== Pseudomonas putida PP_2432, Oxygen-insensitive NAD(P)H nitroreductase ==

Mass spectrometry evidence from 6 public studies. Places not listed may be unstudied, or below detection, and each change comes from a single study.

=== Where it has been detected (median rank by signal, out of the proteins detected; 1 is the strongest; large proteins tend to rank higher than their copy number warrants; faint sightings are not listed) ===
  cultured cells	#1000 of 1700 (5 studies, 640 to 1200)

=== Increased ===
  engineered Pseudomonas putida KT2440 strain 2162 cells | gacA deletion vs parent strain | 2.2x (n=4)
  genome-reduced Pseudomonas putida KT2440 SEM1.4 cells grown on acetate minimal medium | gacA E197K and fabB L77P double mutant vs parental strain, both grown in 100 mM acetate | 1.5x (n=4)

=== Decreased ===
  Pseudomonas putida KT2440 engineered strain 2595 | 24 h vs 8 h in deepwell plates | quantified only in deepwell 8 h (n=3)
  Pseudomonas putida KT2440 engineered strain 2595 | 48 h vs 8 h in tubes | quantified only in tube 8 h (n=3)